Title: Arabidopsis thaliana At1g19450 – Sugar transporter ERD6-like 4

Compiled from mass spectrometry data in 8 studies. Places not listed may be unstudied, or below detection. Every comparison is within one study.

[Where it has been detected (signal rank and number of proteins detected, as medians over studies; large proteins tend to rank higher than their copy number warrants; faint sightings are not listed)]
root; rank 1600 of 6600 (5 studies, 920 to 2300)

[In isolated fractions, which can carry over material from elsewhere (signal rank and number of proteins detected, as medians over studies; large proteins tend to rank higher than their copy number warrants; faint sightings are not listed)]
root, plasma membrane; rank 640 of 4800 (1 study)
leaf, membranes; rank 660 of 2600 (1 study)

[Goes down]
10 mM KNO3 vs 1 mM KNO3, in anac mutant [roots of 11-day-old Arabidopsis thaliana seedlings]: 1.7× (n=3)

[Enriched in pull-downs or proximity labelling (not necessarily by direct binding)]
CASP1-TurboID vs cytosolic TurboID [streptavidin pull-downs from roots of Arabidopsis thaliana seedlings fed biotin]: quantified only in CASP1-TurboID (n=3)